Small molecules on bicycle, bike helmet and bike lock surfaces sampled by swabbing

Everyday objects from a human habitat, namely two bicycles, a helmet and a bike lock, were wiped with swabs prewashed in 50% ethanol. The extracts were analysed by liquid chromatography with data-dependent tandem mass spectrometry, and compounds were named by matching fragment spectra to reference libraries. Such swabs pick up a mix of material from the objects themselves, from the hands and heads of users, and from the outdoor environment.

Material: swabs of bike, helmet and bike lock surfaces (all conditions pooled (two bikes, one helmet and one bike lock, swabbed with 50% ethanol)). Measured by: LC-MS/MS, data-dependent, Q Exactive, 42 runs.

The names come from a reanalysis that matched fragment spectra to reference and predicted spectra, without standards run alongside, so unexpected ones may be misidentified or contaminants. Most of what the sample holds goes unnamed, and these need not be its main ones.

| compound | runs found in |
| --- | --- |
| Syringic acid | 40/42 |
| Coniferyl aldehyde | 35/42 |
| Dexpanthenol | 9/42 |
| 3,4,5-Trimethoxyphenol | 6/42 |
| Syringaresinol | 6/42 |
| 6PPD-quinone | 3/42 |

The most frequently matched compounds are plant phenolics related to lignin, such as syringic acid, coniferyl aldehyde and the lignan syringaresinol. These may come from road dust and plant debris, but they could also come from the swab material itself. 6PPD-quinone is an oxidation product of an antioxidant used in tire rubber, which fits bicycle surfaces, and dexpanthenol is a common ingredient of skin and hair care products that users could transfer to a helmet or handlebars. The run counts come from repeated swabs of only four objects, so they are not independent samples.